**At1g05150, Uncharacterized TPR repeat-containing protein At1g05150 in Arabidopsis thaliana**

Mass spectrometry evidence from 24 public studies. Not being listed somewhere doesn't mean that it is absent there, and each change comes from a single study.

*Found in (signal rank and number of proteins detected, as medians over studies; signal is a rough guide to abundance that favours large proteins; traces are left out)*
• seed — no. 1500 of 7800 (1 study)
• root — no. 1600 of 5700 (6 studies, 1100 to 2900)
• leaf epidermis (Arabidopsis thaliana with Fusarium graminearum) — no. 1500 of 3600 (1 study)
• leaf — no. 2400 of 4300 (1 study)
• dry seed — no. 1900 of 2800 (1 study)
• seedling — no. 2700 of 5200 (4 studies, 1300 to 3500)
• shoot — no. 3000 of 6000 (3 studies, 1900 to 3000)
• leaf epidermis — no. 2500 of 3700 (1 study)
• whole plant — no. 3800 of 7300 (2 studies, 2900 to 4700)

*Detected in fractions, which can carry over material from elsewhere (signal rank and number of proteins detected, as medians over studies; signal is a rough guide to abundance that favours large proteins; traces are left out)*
• cultured cells, clathrin-coated vesicles — no. 340 of 3400 (1 study)
• root, plasma membrane — no. 650 of 4800 (1 study)
• seed, polysomes — no. 930 of 5300 (1 study)
• inflorescence, nuclei-enriched extract — no. 890 of 3200 (1 study)

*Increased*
• nitrogen starvation vs control with nitrogen [Arabidopsis thaliana Col-0 plants]: 1.8x (n=4)
• nitrogen starvation vs control with nitrogen, in atg5 knockout [Arabidopsis thaliana plants]: 2.1x (n=4)
• nitrogen starvation vs control with nitrogen, in atg8 nine-gene mutant [Arabidopsis thaliana plants]: 1.9x (n=4)

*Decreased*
• phosphate vs phosphate-starved [Arabidopsis thaliana suspension cell cultures]: 2.3x (n=4)
• imbibed (48 h) vs freshly harvested seeds, polysomal fraction [seeds of Arabidopsis thaliana accession Col-0]: 2.9x (n=3)
• imbibed (48 h) vs after-ripened seeds, monosomal fraction [seeds of Arabidopsis thaliana accession Cvi-0]: 1.5x (n=3)
• 150 mM NaCl for 2 days vs untreated, in Col-0 [seedlings of Arabidopsis thaliana Col-0]: 2.5x (n=3)

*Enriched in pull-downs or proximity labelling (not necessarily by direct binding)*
• YFP-PAD4 pull-down vs YFP alone [GFP-trap pull-downs from rosette leaves of Arabidopsis thaliana 6 h after Pf0-1 avrRps4 infiltration]: 8.8x (n=4)
• FER-GFP pull-down vs Lti6b-GFP pull-down, both infected with powdery mildew [anti-GFP pull-downs from rosettes of 5-week-old Arabidopsis thaliana Col-0 plants]: 4.8x (n=4)

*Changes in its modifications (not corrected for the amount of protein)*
• K199 ubiquitination (K-ε-GG) (O23052): dexamethasone (10 µM, 6 h, VND7 induction) vs mock, in VND7-VP16-GR line [10-day-old Arabidopsis thaliana seedlings]: 3.1x higher (n=4)